**Proteome changes in human HEK293 cells treated with the degrader BI03058451 (rows 1–363 of 726)**

HEK293 cells were exposed for 24 hours to 1 µM BI03058451, an experimental compound that lowers the translation termination factor GSPT1, and compared with DMSO-treated cells. Loss of GSPT1 impairs protein synthesis, so proteins with short half-lives may fall even without being targeted directly.

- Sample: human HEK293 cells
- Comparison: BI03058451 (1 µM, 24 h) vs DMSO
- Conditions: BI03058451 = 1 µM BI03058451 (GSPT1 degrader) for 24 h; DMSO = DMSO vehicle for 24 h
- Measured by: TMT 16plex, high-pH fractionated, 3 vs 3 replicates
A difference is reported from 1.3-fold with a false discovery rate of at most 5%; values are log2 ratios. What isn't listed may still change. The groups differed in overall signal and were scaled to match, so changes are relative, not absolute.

Of 7186 proteins compared, 30 were higher and 696 lower in “BI03058451” than in “DMSO”.

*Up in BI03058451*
- CA5B Carbonic anhydrase 5B, mitochondrial [Q9Y2D0]: +1.3
- HSP90AB4P Putative heat shock protein HSP 90-beta 4 [Q58FF6]: +0.8
- ATF3 Cyclic AMP-dependent transcription factor ATF-3 [P18847]: +0.8
- AMBRA1 Activating molecule in BECN1-regulated autophagy protein 1 [Q9C0C7]: +0.7
- KDELR1/KDELR2 ER lumen protein-retaining receptor 1 [P24390]: +0.7
- IGF2 Insulin-like growth factor 2 [P01344]: +0.7
- TMEM14C Transmembrane protein 14C [Q9P0S9]: +0.6
- TMEM50A Transmembrane protein 50A [O95807]: +0.6
- C2orf42 Uncharacterized protein C2orf42 [Q9NWW7]: +0.6
- POSTN Periostin [Q15063]: +0.6
- MTMR10 Myotubularin-related protein 10 [Q9NXD2]: +0.5
- LIN54 Protein lin-54 homolog [Q6MZP7]: +0.5
- H3-7 Histone H3-7 [Q5TEC6]: +0.5
- MIGA2 Mitoguardin 2 [Q7L4E1]: +0.5
- VPS13D Intermembrane lipid transfer protein VPS13D [Q5THJ4]: +0.5
- LSM7 U6 snRNA-associated Sm-like protein LSm7 [Q9UK45]: +0.5
- DTWD1 tRNA-uridine aminocarboxypropyltransferase 1 [Q8N5C7]: +0.4
- R3HCC1L Coiled-coil domain-containing protein R3HCC1L [Q7Z5L2]: +0.4
- FAM168A Protein FAM168A [Q92567]: +0.4
- GOLT1B Vesicle transport protein GOT1B [Q9Y3E0]: +0.4
- MBTPS1 Membrane-bound transcription factor site-1 protease [Q14703]: +0.4
- ATRIP ATR-interacting protein [Q8WXE1]: +0.4
- SLC2A3/SLC2A14 Solute carrier family 2, facilitated glucose transporter member 3 [P11169]: +0.4
- CCDC166 Coiled-coil domain-containing protein 166 [P0CW27]: +0.4
- ACTC1/ACTA2/ACTG2/… Actin, alpha cardiac muscle 1 [P68032]: +0.4
- UQCR10 Cytochrome b-c1 complex subunit 9 [Q9UDW1]: +0.4
- VKORC1 Vitamin K epoxide reductase complex subunit 1 [Q9BQB6]: +0.4
- GPX4 Phospholipid hydroperoxide glutathione peroxidase GPX4 [P36969]: +0.4
- TAPT1 Transmembrane anterior posterior transformation protein 1 homolog [Q6NXT6]: +0.4
- TOR2A Torsin-2A [Q5JU69]: +0.4

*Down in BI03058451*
- SERF2 Small EDRK-rich factor 2 [P84101]: -3.3
- TIMM8B Mitochondrial import inner membrane translocase subunit Tim8 B [Q9Y5J9]: -2.9
- GSPT1 Eukaryotic peptide chain release factor GTP-binding subunit ERF3A [P15170]: -2.8
- SMIM12 Small integral membrane protein 12 [Q96EX1]: -2.6
- UBE2C Ubiquitin-conjugating enzyme E2 C [O00762]: -2.5
- FADS2 Acyl-CoA 6-desaturase [O95864]: -2.4
- SPINT2 Kunitz-type protease inhibitor 2 [O43291]: -2.4
- CUEDC2 CUE domain-containing protein 2 [Q9H467]: -2.3
- RBIS Ribosomal biogenesis factor [Q8N0T1]: -2.2
- RRBP1 Ribosome-binding protein 1 [Q9P2E9]: -2.2
- MLF2 Myeloid leukemia factor 2 [Q15773]: -2.1
- PDCD4 Programmed cell death protein 4 [Q53EL6]: -2.1
- CSNK1A1 Casein kinase I isoform alpha [P48729]: -2.1
- H3-3A Histone H3.3 [P84243]: -2.1
- ZNF100 Zinc finger protein 100 [Q8IYN0]: -2.0
- MRFAP1 MORF4 family-associated protein 1 [Q9Y605]: -2.0
- PTOV1 Prostate tumor-overexpressed gene 1 protein [Q86YD1]: -2.0
- CLSTN1 Calsyntenin-1 [O94985]: -2.0
- GSPT2 Eukaryotic peptide chain release factor GTP-binding subunit ERF3B [Q8IYD1]: -2.0
- JARID2 Protein Jumonji [Q92833]: -1.9
- SCD Stearoyl-CoA desaturase [O00767]: -1.9
- PCLAF PCNA-associated factor [Q15004]: -1.9
- PNPLA2 Patatin-like phospholipase domain-containing protein 2 [Q96AD5]: -1.9
- ZFAND6 AN1-type zinc finger protein 6 [Q6FIF0]: -1.9
- CHCHD2/CHCHD2P9 Coiled-coil-helix-coiled-coil-helix domain-containing protein 2 [Q9Y6H1]: -1.8
- GMNN Geminin [O75496]: -1.8
- MAGED1 Melanoma-associated antigen D1 [Q9Y5V3]: -1.8
- APP Amyloid-beta precursor protein [P05067]: -1.8
- TIMM17A Mitochondrial import inner membrane translocase subunit Tim17-A [Q99595]: -1.8
- FBXO5 F-box only protein 5 [Q9UKT4]: -1.7
- BCOR BCL-6 corepressor [Q6W2J9]: -1.7
- CYBA Cytochrome b-245 light chain [P13498]: -1.7
- UBL5 Ubiquitin-like protein 5 [Q9BZL1]: -1.7
- LAMB2 Laminin subunit beta-2 [P55268]: -1.6
- FAM32A Protein FAM32A [Q9Y421]: -1.6
- ZFAND5 AN1-type zinc finger protein 5 [O76080]: -1.6
- TYMS Thymidylate synthase [P04818]: -1.6
- GRN Progranulin [P28799]: -1.6
- TMA7 Translation machinery-associated protein 7 [Q9Y2S6]: -1.5
- EMSY BRCA2-interacting transcriptional repressor EMSY [Q7Z589]: -1.5
- RNF138 E3 ubiquitin-protein ligase RNF138 [Q8WVD3]: -1.5
- ETF1 Eukaryotic peptide chain release factor subunit 1 [P62495]: -1.5
- UBE2T Ubiquitin-conjugating enzyme E2 T [Q9NPD8]: -1.5
- CST3 Cystatin-C [P01034]: -1.5
- SSH3 Protein phosphatase Slingshot homolog 3 [Q8TE77]: -1.5
- GOLM1 Golgi membrane protein 1 [Q8NBJ4]: -1.5
- TCF3 Transcription factor E2-alpha [P15923]: -1.5
- ASF1B Histone chaperone ASF1B [Q9NVP2]: -1.5
- APLP2 Amyloid beta precursor like protein 2 [Q06481]: -1.5
- HLA-C HLA class I histocompatibility antigen, C alpha chain [P10321]: -1.5
- RNF14 E3 ubiquitin-protein ligase RNF14 [Q9UBS8]: -1.5
- RTF2 Replication termination factor 2 [Q9BY42]: -1.5
- CEBPZOS Protein CEBPZOS [A8MTT3]: -1.4
- PJA2 E3 ubiquitin-protein ligase Praja-2 [O43164]: -1.4
- CLU Clusterin [P10909]: -1.4
- POLK DNA polymerase kappa [Q9UBT6]: -1.4
- RTL8C/RTL8B Retrotransposon Gag-like protein 8C [A6ZKI3]: -1.4
- SINHCAF SIN3-HDAC complex-associated factor [Q9NP50]: -1.4
- TAX1BP1 Tax1-binding protein 1 [Q86VP1]: -1.4
- MORF4L2 Mortality factor 4-like protein 2 [Q15014]: -1.4
- ZNF703 Zinc finger protein 703 [Q9H7S9]: -1.4
- LAMC1 Laminin subunit gamma-1 [P11047]: -1.4
- VHL von Hippel-Lindau disease tumor suppressor [P40337]: -1.4
- CCNB2 G2/mitotic-specific cyclin-B2 [O95067]: -1.4
- KDM4B Lysine-specific demethylase 4B [O94953]: -1.3
- GPC4 Glypican-4 [O75487]: -1.3
- COL4A1/COL4A5 Collagen alpha-1(IV) chain [P02462]: -1.3
- SLIT2 Slit homolog 2 protein [O94813]: -1.3
- SKP2 S-phase kinase-associated protein 2 [Q13309]: -1.3
- MTDH Protein LYRIC [Q86UE4]: -1.3
- TRPC4AP Short transient receptor potential channel 4-associated protein [Q8TEL6]: -1.3
- ETNK1 Ethanolamine kinase 1 [Q9HBU6]: -1.3
- ZNF30 Zinc finger protein 30 [P17039]: -1.3
- EDIL3 EGF-like repeat and discoidin I-like domain-containing protein 3 [O43854]: -1.3
- CDC20 Cell division cycle protein 20 homolog [Q12834]: -1.3
- TSPYL1 Testis-specific Y-encoded-like protein 1 [Q9H0U9]: -1.3
- CENPM Centromere protein M [Q9NSP4]: -1.3
- ZWINT Outer kinetochore KNL1 complex subunit ZWINT [O95229]: -1.3
- MORF4L1 Mortality factor 4-like protein 1 [Q9UBU8]: -1.3
- TCEAL4 Transcription elongation factor A protein-like 4 [Q96EI5]: -1.3
- CHEK1 Serine/threonine-protein kinase Chk1 [O14757]: -1.3
- MAPK14 Mitogen-activated protein kinase 14 [Q16539]: -1.3
- DDR1 Epithelial discoidin domain-containing receptor 1 [Q08345]: -1.2
- GABARAP Gamma-aminobutyric acid receptor-associated protein [O95166]: -1.2
- NID1 Nidogen-1 [P14543]: -1.2
- CKS1B Cyclin-dependent kinases regulatory subunit 1 [P61024]: -1.2
- ATXN10 Ataxin-10 [Q9UBB4]: -1.2
- CCPG1 Cell cycle progression protein 1 [Q9ULG6]: -1.2
- OCC1 Overexpressed in colon carcinoma 1 protein [Q8TAD7]: -1.2
- WLS Protein wntless homolog [Q5T9L3]: -1.2
- PLK1 Serine/threonine-protein kinase PLK1 [P53350]: -1.2
- CKS2 Cyclin-dependent kinases regulatory subunit 2 [P33552]: -1.2
- MDK Midkine [P21741]: -1.2
- TEX30 Testis-expressed protein 30 [Q5JUR7]: -1.1
- MYO10 Unconventional myosin-X [Q9HD67]: -1.1
- PMAIP1 Phorbol-12-myristate-13-acetate-induced protein 1 [Q13794]: -1.1
- CDCA7L Cell division cycle-associated 7-like protein [Q96GN5]: -1.1
- EPHA7 Ephrin type-A receptor 7 [Q15375]: -1.1
- ASB3 Ankyrin repeat and SOCS box protein 3 [Q9Y575]: -1.1
- DTL Denticleless protein homolog [Q9NZJ0]: -1.1
- KCTD3 BTB/POZ domain-containing protein KCTD3 [Q9Y597]: -1.1
- FBXW11 F-box/WD repeat-containing protein 11 [Q9UKB1]: -1.1
- SNX17 Sorting nexin-17 [Q15036]: -1.1
- KIAA1191 Putative monooxygenase p33MONOX [Q96A73]: -1.1
- LRRC41 Leucine-rich repeat-containing protein 41 [Q15345]: -1.1
- IVNS1ABP Influenza virus NS1A-binding protein [Q9Y6Y0]: -1.1
- CD109 CD109 antigen [Q6YHK3]: -1.1
- FBN2 Fibrillin-2 [P35556]: -1.1
- TCAF1 TRPM8 channel-associated factor 1 [Q9Y4C2]: -1.1
- UBE2S Ubiquitin-conjugating enzyme E2 S [Q16763]: -1.1
- AURKA Aurora kinase A [O14965]: -1.1
- CCNDBP1 Cyclin-D1-binding protein 1 [O95273]: -1.1
- HOXA11 Homeobox protein Hox-A11 [P31270]: -1.1
- AGRN Agrin [O00468]: -1.1
- CDC123 Translation initiation factor eIF2 assembly protein [O75794]: -1.1
- ENDOG Endonuclease G, mitochondrial [Q14249]: -1.1
- ZNF711 Zinc finger protein 711 [Q9Y462]: -1.1
- PSAP Prosaposin [P07602]: -1.1
- ZFP36L2 mRNA decay activator protein ZFP36L2 [P47974]: -1.1
- SPARC SPARC [P09486]: -1.1
- RAD51AP1 RAD51-associated protein 1 [Q96B01]: -1.1
- TRIM26 Tripartite motif-containing protein 26 [Q12899]: -1.1
- KLHDC3 Kelch domain-containing protein 3 [Q9BQ90]: -1.1
- SC5D Lathosterol oxidase [O75845]: -1.1
- STAT3 Signal transducer and activator of transcription 3 [P40763]: -1.0
- ZNF573 Zinc finger protein 573 [Q86YE8]: -1.0
- ORC6 Origin recognition complex subunit 6 [Q9Y5N6]: -1.0
- ITM2B Integral membrane protein 2B [Q9Y287]: -1.0
- SHKBP1 SH3KBP1-binding protein 1 [Q8TBC3]: -1.0
- SLBP Histone RNA hairpin-binding protein [Q14493]: -1.0
- PIMREG Protein PIMREG [Q9BSJ6]: -1.0
- SDC2 Syndecan-2 [P34741]: -1.0
- MMADHC Cobalamin trafficking protein CblD [Q9H3L0]: -1.0
- CENPH Centromere protein H [Q9H3R5]: -1.0
- TM2D3 TM2 domain-containing protein 3 [Q9BRN9]: -1.0
- CDK17 Cyclin-dependent kinase 17 [Q00537]: -1.0
- TCF4 Transcription factor 4 [P15884]: -1.0
- SPINT1 Kunitz-type protease inhibitor 1 [O43278]: -1.0
- GNL3L Guanine nucleotide-binding protein-like 3-like protein [Q9NVN8]: -1.0
- VMA22 Vacuolar ATPase assembly protein VMA22 [Q96NT0]: -1.0
- HLA-B HLA class I histocompatibility antigen, B alpha chain [P01889]: -1.0
- FAR1 Fatty acyl-CoA reductase 1 [Q8WVX9]: -1.0
- STARD7 StAR-related lipid transfer protein 7, mitochondrial [Q9NQZ5]: -1.0
- STK25 Serine/threonine-protein kinase 25 [O00506]: -1.0
- FADS1 Acyl-CoA (8-3)-desaturase [O60427]: -1.0
- ZNHIT3 Zinc finger HIT domain-containing protein 3 [Q15649]: -1.0
- RIOK2 Serine/threonine-protein kinase RIO2 [Q9BVS4]: -1.0
- GGA2 ADP-ribosylation factor-binding protein GGA2 [Q9UJY4]: -1.0
- COL5A1 Collagen alpha-1(V) chain [P20908]: -1.0
- FN1 Fibronectin [P02751]: -1.0
- TTC12 Tetratricopeptide repeat protein 12 [Q9H892]: -1.0
- ATAD2 ATPase family AAA domain-containing protein 2 [Q6PL18]: -1.0
- POLR2I DNA-directed RNA polymerase II subunit RPB9 [P36954]: -1.0
- SLC35A4 SLC35A4 upstream open reading frame protein [L0R6Q1]: -1.0
- HLA-A HLA class I histocompatibility antigen, A alpha chain [P04439]: -1.0
- LTBP1 Latent-transforming growth factor beta-binding protein 1 [Q14766]: -1.0
- EIF2AK1 Eukaryotic translation initiation factor 2-alpha kinase 1 [Q9BQI3]: -1.0
- PREPL Prolyl endopeptidase-like [Q4J6C6]: -1.0
- TTYH3 Protein tweety homolog 3 [Q9C0H2]: -1.0
- GPC1 Glypican-1 [P35052]: -1.0
- UBE2J2 Ubiquitin-conjugating enzyme E2 J2 [Q8N2K1]: -1.0
- RPS6KA4 Ribosomal protein S6 kinase alpha-4 [O75676]: -1.0
- FGF13 Fibroblast growth factor 13 [Q92913]: -1.0
- TIPIN TIMELESS-interacting protein [Q9BVW5]: -1.0
- FZD6 Frizzled-6 [O60353]: -1.0
- ZER1 Protein zer-1 homolog [Q7Z7L7]: -1.0
- KLHL9 Kelch-like protein 9 [Q9P2J3]: -0.9
- OIP5 Protein Mis18-beta [O43482]: -0.9
- RABAC1 Prenylated Rab acceptor protein 1 [Q9UI14]: -0.9
- C1orf43 Protein C1orf43 [Q9BWL3]: -0.9
- AURKB Aurora kinase B [Q96GD4]: -0.9
- ASB6 Ankyrin repeat and SOCS box protein 6 [Q9NWX5]: -0.9
- ZNHIT6 Box C/D snoRNA protein 1 [Q9NWK9]: -0.9
- TAF7 Transcription initiation factor TFIID subunit 7 [Q15545]: -0.9
- KDM5B Lysine-specific demethylase 5B [Q9UGL1]: -0.9
- COA5 Cytochrome c oxidase assembly factor 5 [Q86WW8]: -0.9
- CAVIN1 Caveolae-associated protein 1 [Q6NZI2]: -0.9
- SPRTN DNA-dependent metalloprotease SPRTN [Q9H040]: -0.9
- BCL9L B-cell CLL/lymphoma 9-like protein [Q86UU0]: -0.9
- MELK Maternal embryonic leucine zipper kinase [Q14680]: -0.9
- NUCKS1 Nuclear ubiquitous casein and cyclin-dependent kinase substrate 1 [Q9H1E3]: -0.9
- CETN3 Centrin-3 [O15182]: -0.9
- CLSPN Claspin [Q9HAW4]: -0.9
- MIS18BP1 Mis18-binding protein 1 [Q6P0N0]: -0.9
- IREB2 Iron-responsive element-binding protein 2 [P48200]: -0.9
- GPC3 Glypican-3 [P51654]: -0.9
- MCM10 Protein MCM10 homolog [Q7L590]: -0.9
- ZNF503 Zinc finger protein 503 [Q96F45]: -0.9
- PRSS23 Serine protease 23 [O95084]: -0.9
- DCAF7 DDB1- and CUL4-associated factor 7 [P61962]: -0.9
- EFHD1 EF-hand domain-containing protein D1 [Q9BUP0]: -0.9
- CCDC138 Coiled-coil domain-containing protein 138 [Q96M89]: -0.9
- BBX HMG box transcription factor BBX [Q8WY36]: -0.9
- NRGN Neurogranin [Q92686]: -0.9
- TCEA2 Transcription elongation factor A protein 2 [Q15560]: -0.9
- VMA12 Vacuolar ATPase assembly protein VMA12 [Q8N511]: -0.9
- CALCOCO2 Calcium-binding and coiled-coil domain-containing protein 2 [Q13137]: -0.9
- TPX2 Targeting protein for Xklp2 [Q9ULW0]: -0.9
- USP33 Ubiquitin carboxyl-terminal hydrolase 33 [Q8TEY7]: -0.9
- NPTX1 Neuronal pentraxin-1 [Q15818]: -0.9
- B2M Beta-2-microglobulin [P61769]: -0.9
- PROSER3 Proline and serine-rich protein 3 [Q2NL68]: -0.9
- E2F3/E2F2 Transcription factor E2F3 [O00716]: -0.9
- KDM5C Lysine-specific demethylase 5C [P41229]: -0.9
- DCDC2 Doublecortin domain-containing protein 2 [Q9UHG0]: -0.9
- MPV17L2 Mpv17-like protein 2 [Q567V2]: -0.9
- MFGE8 Lactadherin [Q08431]: -0.9
- UBE2B Ubiquitin-conjugating enzyme E2 B [P63146]: -0.9
- FAM83B Protein FAM83B [Q5T0W9]: -0.9
- NPNT Nephronectin [Q6UXI9]: -0.9
- FAM111B Serine protease FAM111B [Q6SJ93]: -0.9
- ATXN7L3B Ataxin-7-like protein 3B [Q96GX2]: -0.9
- DNAJB14 DnaJ homolog subfamily B member 14 [Q8TBM8]: -0.9
- CSNK1E Casein kinase I isoform epsilon [P49674]: -0.9
- CRIPT Cysteine-rich PDZ-binding protein [Q9P021]: -0.9
- HELLS Lymphoid-specific helicase [Q9NRZ9]: -0.9
- ATP6AP2 Renin receptor [O75787]: -0.9
- SMIM26 Small integral membrane protein 26 [A0A096LP01]: -0.9
- RNF181 E3 ubiquitin-protein ligase RNF181 [Q9P0P0]: -0.9
- RBM23 Probable RNA-binding protein 23 [Q86U06]: -0.9
- FANCE Fanconi anemia group E protein [Q9HB96]: -0.8
- CDT1 DNA replication factor Cdt1 [Q9H211]: -0.8
- CENPF Centromere protein F [P49454]: -0.8
- TFAP4 Transcription factor AP-4 [Q01664]: -0.8
- CHURC1-FNTB Protein farnesyltransferase subunit beta [B4DL54]: -0.8
- ANTXR1 Anthrax toxin receptor 1 [Q9H6X2]: -0.8
- TJAP1 Tight junction-associated protein 1 [Q5JTD0]: -0.8
- TSPAN3 Tetraspanin-3 [O60637]: -0.8
- NEU1 Sialidase-1 [Q99519]: -0.8
- PEG10 Retrotransposon-derived protein PEG10 [Q86TG7]: -0.8
- MAPKAPK2 MAP kinase-activated protein kinase 2 [P49137]: -0.8
- DNA2 DNA replication ATP-dependent helicase/nuclease DNA2 [P51530]: -0.8
- OBSL1 Obscurin-like protein 1 [O75147]: -0.8
- HIGD1A/HIGD1C HIG1 domain family member 1A, mitochondrial [Q9Y241]: -0.8
- BACH1 Transcription regulator protein BACH1 [O14867]: -0.8
- VCAN Versican core protein [P13611]: -0.8
- SPTB Spectrin beta chain, erythrocytic [P11277]: -0.8
- CCDC102A Coiled-coil domain-containing protein 102A [Q96A19]: -0.8
- BTBD9 BTB/POZ domain-containing protein 9 [Q96Q07]: -0.8
- PNMA2 Paraneoplastic antigen Ma2 [Q9UL42]: -0.8
- ODF2 Outer dense fiber protein 2 [Q5BJF6]: -0.8
- RFWD3 E3 ubiquitin-protein ligase RFWD3 [Q6PCD5]: -0.8
- IQGAP3 Ras GTPase-activating-like protein IQGAP3 [Q86VI3]: -0.8
- DSP Desmoplakin [P15924]: -0.8
- CBX4 E3 SUMO-protein ligase CBX4 [O00257]: -0.8
- TIMM23/TIMM23B Mitochondrial import inner membrane translocase subunit Tim23 [O14925]: -0.8
- MAP1LC3B/MAP1LC3B2 Microtubule-associated protein 1 light chain 3 beta [Q9GZQ8]: -0.8
- ZNF227 Zinc finger protein 227 [Q86WZ6]: -0.8
- TSPAN6 Tetraspanin-6 [O43657]: -0.8
- FZD7 Frizzled-7 [O75084]: -0.8
- P4HA2 Prolyl 4-hydroxylase subunit alpha-2 [O15460]: -0.8
- ASF1A Histone chaperone ASF1A [Q9Y294]: -0.8
- FBXO28 F-box only protein 28 [Q9NVF7]: -0.8
- ISCA1 Iron-sulfur cluster assembly 1 homolog, mitochondrial [Q9BUE6]: -0.8
- DHCR24 Delta(24)-sterol reductase [Q15392]: -0.8
- TGOLN2 Trans-Golgi network integral membrane protein 2 [O43493]: -0.8
- CDCA3 Cell division cycle-associated protein 3 [Q99618]: -0.8
- FBXO21 F-box only protein 21 [O94952]: -0.8
- SDE2 Splicing regulator SDE2 [Q6IQ49]: -0.8
- SYNM Synemin [O15061]: -0.8
- JAK1 Tyrosine-protein kinase JAK1 [P23458]: -0.8
- USP22 Ubiquitin carboxyl-terminal hydrolase 22 [Q9UPT9]: -0.8
- M0R2C6 serine--tRNA ligase: -0.8
- APEX2 DNA-(apurinic or apyrimidinic site) endonuclease 2 [Q9UBZ4]: -0.8
- FBXO11 F-box only protein 11 [Q86XK2]: -0.8
- ITM2C Integral membrane protein 2C [Q9NQX7]: -0.8
- WRAP73 WD repeat-containing protein WRAP73 [Q9P2S5]: -0.8
- TSR3 18S rRNA aminocarboxypropyltransferase [Q9UJK0]: -0.8
- SYF2 Pre-mRNA-splicing factor SYF2 [O95926]: -0.8
- CDKN2A Cyclin-dependent kinase inhibitor 2A [P42771]: -0.8
- PIP5K1A Phosphatidylinositol 4-phosphate 5-kinase type-1 alpha [Q99755]: -0.8
- TIMM13 Mitochondrial import inner membrane translocase subunit Tim13 [Q9Y5L4]: -0.8
- MTR Methionine synthase [Q99707]: -0.8
- COA3 Cytochrome c oxidase assembly factor 3 homolog, mitochondrial [Q9Y2R0]: -0.8
- TUFT1 Tuftelin [Q9NNX1]: -0.8
- ATP6V1F V-type proton ATPase subunit F [Q16864]: -0.8
- CPE Carboxypeptidase E [P16870]: -0.8
- SERPINE2 Glia-derived nexin [P07093]: -0.8
- MPZL1 Myelin protein zero-like protein 1 [O95297]: -0.8
- NATD1 Protein NATD1 [Q8N6N6]: -0.8
- MCM8 DNA helicase MCM8 [Q9UJA3]: -0.7
- MIS18A Protein Mis18-alpha [Q9NYP9]: -0.7
- MTCL2 Microtubule cross-linking factor 2 [O94964]: -0.7
- KCTD5 BTB/POZ domain-containing protein KCTD5 [Q9NXV2]: -0.7
- PRNP Major prion protein [P04156]: -0.7
- NDC80 Kinetochore protein NDC80 homolog [O14777]: -0.7
- CCNB1 G2/mitotic-specific cyclin-B1 [P14635]: -0.7
- CEP55 Centrosomal protein of 55 kDa [Q53EZ4]: -0.7
- KDM3A Lysine-specific demethylase 3A [Q9Y4C1]: -0.7
- DDA1 DET1- and DDB1-associated protein 1 [Q9BW61]: -0.7
- MGAT5 Alpha-1,6-mannosylglycoprotein 6-beta-N-acetylglucosaminyltransferase A [Q09328]: -0.7
- MCL1 Induced myeloid leukemia cell differentiation protein Mcl-1 [Q07820]: -0.7
- CTNNAL1 Alpha-catulin [Q9UBT7]: -0.7
- CD63 CD63 antigen [P08962]: -0.7
- PDK2 [Pyruvate dehydrogenase (acetyl-transferring)] kinase isozyme 2, mitochondrial [Q15119]: -0.7
- CUL7 Cullin-7 [Q14999]: -0.7
- CFAP298 Cilia- and flagella-associated protein 298 [P57076]: -0.7
- RRN3 RNA polymerase I-specific transcription initiation factor RRN3 [Q9NYV6]: -0.7
- PIAS4 E3 SUMO-protein ligase PIAS4 [Q8N2W9]: -0.7
- BIRC5 Baculoviral IAP repeat-containing protein 5 [O15392]: -0.7
- CEBPG CCAAT/enhancer-binding protein gamma [P53567]: -0.7
- UNG Uracil-DNA glycosylase [P13051]: -0.7
- TTC4 Tetratricopeptide repeat protein 4 [O95801]: -0.7
- TRAPPC5 Trafficking protein particle complex subunit 5 [Q8IUR0]: -0.7
- TNRC18 Trinucleotide repeat-containing gene 18 protein [O15417]: -0.7
- ECT2 Protein ECT2 [Q9H8V3]: -0.7
- TTC8 Tetratricopeptide repeat protein 8 [Q8TAM2]: -0.7
- AMOT Angiomotin [Q4VCS5]: -0.7
- CLN3 Battenin [Q13286]: -0.7
- CDK4 Cyclin-dependent kinase 4 [P11802]: -0.7
- GATA6 Transcription factor GATA-6 [Q92908]: -0.7
- NOSIP Nitric oxide synthase-interacting protein [Q9Y314]: -0.7
- PCDH7 Protocadherin-7 [O60245]: -0.7
- SELENON Selenoprotein N [Q9NZV5]: -0.7
- KNSTRN Small kinetochore-associated protein [Q9Y448]: -0.7
- PIK3R3 Phosphatidylinositol 3-kinase regulatory subunit gamma [Q92569]: -0.7
- NUCB1 Nucleobindin-1 [Q02818]: -0.7
- BTBD2 BTB/POZ domain-containing protein 2 [Q9BX70]: -0.7
- FAM3C Protein FAM3C [Q92520]: -0.7
- BUB1 Mitotic checkpoint serine/threonine-protein kinase BUB1 [O43683]: -0.7
- PHF8 Histone lysine demethylase PHF8 [Q9UPP1]: -0.7
- NOB1 RNA-binding protein NOB1 [Q9ULX3]: -0.7
- TSEN34 tRNA-splicing endonuclease subunit Sen34 [Q9BSV6]: -0.7
- PIBF1 Progesterone-induced-blocking factor 1 [Q8WXW3]: -0.7
- ULBP2/RAET1L/RAET1G UL16-binding protein 2 [Q9BZM5]: -0.7
- CDK5RAP2 CDK5 regulatory subunit-associated protein 2 [Q96SN8]: -0.7
- PANK3 Pantothenate kinase 3 [Q9H999]: -0.7
- CSNK1D Casein kinase I isoform delta [P48730]: -0.7
- CCDC8 Coiled-coil domain-containing protein 8 [Q9H0W5]: -0.7
- PAM Peptidyl-glycine alpha-amidating monooxygenase [P19021]: -0.7
- SLC20A1 Sodium-dependent phosphate transporter 1 [Q8WUM9]: -0.7
- STAT2 Signal transducer and activator of transcription 2 [P52630]: -0.7
- PRC1 Protein regulator of cytokinesis 1 [O43663]: -0.7

Among the largest decreases are GSPT1 and its paralog GSPT2, alongside short-lived regulators such as UBE2C, PDCD4, geminin and PCLAF. Cycloheximide reproduces the broad fall of short-lived proteins such as UBE2C and PDCD4, but not the loss of GSPT1. Casein kinase 1-alpha, a known cereblon neosubstrate, also falls strongly here but much less under cycloheximide, hinting at direct degradation. The stress-induced transcription factor ATF3 rises.